== Coiled-coil-helix-coiled-coil-helix domain containing 3 (CHCHD3) in Equus caballus ==

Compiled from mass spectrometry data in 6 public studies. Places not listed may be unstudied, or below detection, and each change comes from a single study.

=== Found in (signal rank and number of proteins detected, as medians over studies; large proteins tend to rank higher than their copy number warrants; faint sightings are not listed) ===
- right ventricle  no. 260 of 4600 (1 study)
- left ventricle  no. 520 of 3600 (2 studies, 240 to 790)
- right atrium  no. 560 of 3900 (2 studies, 290 to 830)
- left atrium  no. 570 of 3100 (3 studies, 200 to 830)
- superficial digital flexor tendon  no. 1200 of 4600 (1 study)
- common digital extensor tendon  no. 1300 of 3800 (1 study)
- deep digital flexor tendon  no. 1400 of 3900 (1 study)
- myofibroblasts  no. 1300 of 3200 (1 study)
- articular cartilage  no. 1600 of 3000 (1 study)